DCC, Netrin receptor DCC in Macaca mulatta

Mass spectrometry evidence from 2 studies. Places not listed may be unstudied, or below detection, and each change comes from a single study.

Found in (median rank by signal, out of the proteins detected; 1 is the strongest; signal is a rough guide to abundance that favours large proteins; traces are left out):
  cerebrospinal fluid [#500 of 750 (1 study)]
  hippocampus [#2700 of 5800 (1 study)]
  frontal pole [#3700 of 6000 (1 study)]
  supramarginal gyrus [#3800 of 6200 (1 study)]
  hypothalamus [#3800 of 6100 (1 study)]
  superior temporal gyrus [#4100 of 6000 (1 study)]